**glcB Malate synthase G, Mycolicibacterium smegmatis**

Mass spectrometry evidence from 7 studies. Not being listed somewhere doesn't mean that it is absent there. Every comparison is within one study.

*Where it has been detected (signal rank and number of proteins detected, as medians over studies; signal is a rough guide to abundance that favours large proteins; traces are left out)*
* cultured cells: #110 of 3200 (6 studies, 48 to 300)

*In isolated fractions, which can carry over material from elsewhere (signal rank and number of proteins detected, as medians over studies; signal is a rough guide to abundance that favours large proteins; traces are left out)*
* cultured cells, soluble fraction: #31 of 1600 (1 study)
* cultured cells, ribosomes: #420 of 3100 (1 study)